# KRT24, Keratin, type I cytoskeletal 24, Homo sapiens

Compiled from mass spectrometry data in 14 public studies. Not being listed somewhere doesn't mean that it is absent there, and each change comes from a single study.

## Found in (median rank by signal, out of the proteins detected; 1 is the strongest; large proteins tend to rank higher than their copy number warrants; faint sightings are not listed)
- cervix; no. 130 of 460 (1 study)
- hair shaft; no. 200 of 440 (2 studies, 160 to 240)
- esophagus; no. 950 of 3800 (2 studies, 900 to 1000)
- stratum corneum; no. 1000 of 3500 (1 study)
- oral squamous cell carcinoma; no. 1300 of 4600 (1 study)
- gingiva; no. 720 of 1400 (1 study)
- N/TERT-1 keratinocytes; no. 3500 of 6900 (1 study)
- skin organoid epidermis; no. 4000 of 7100 (1 study)
- head and neck squamous cell carcinoma tumor; no. 4800 of 9200 (1 study)

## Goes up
- day 17 of differentiation vs day 0 — human induced pluripotent stem cells differentiated into keratinocytes in culture — 4.1× (n=5)
- abrocitinib 4 weeks vs before treatment, lesional skin — skin tape strips from adults with moderate-to-severe atopic dermatitis, abrocitinib arm — 1.5× (n=11)

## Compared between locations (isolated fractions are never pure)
- cultured fibroblasts vs cultured keratinocytes — Homo sapiens — quantified only in keratinocytes (n=5)